Akkermansia muciniphila Amuc_1704 Uncharacterized protein

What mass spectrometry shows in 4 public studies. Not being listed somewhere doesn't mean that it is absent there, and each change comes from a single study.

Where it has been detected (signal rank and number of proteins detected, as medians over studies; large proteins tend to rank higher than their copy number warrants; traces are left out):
• cultured cells; rank 180 of 1100 (2 studies, 88 to 270)
• feces (Mus musculus with Bacteroides caecimuris with Akkermansia muciniphila); rank 2400 of 3900 (1 study)

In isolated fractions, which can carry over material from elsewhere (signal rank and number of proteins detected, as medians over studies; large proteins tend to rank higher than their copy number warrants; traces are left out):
• cultured cells, extracellular vesicles; rank 140 of 1200 (1 study)

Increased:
• added Akkermansia muciniphila vs Bacteroides caecimuris alone, in control mice — feces of gnotobiotic mice colonized with Bacteroides caecimuris — quantified only in wild type, +Akkermansia (n=6)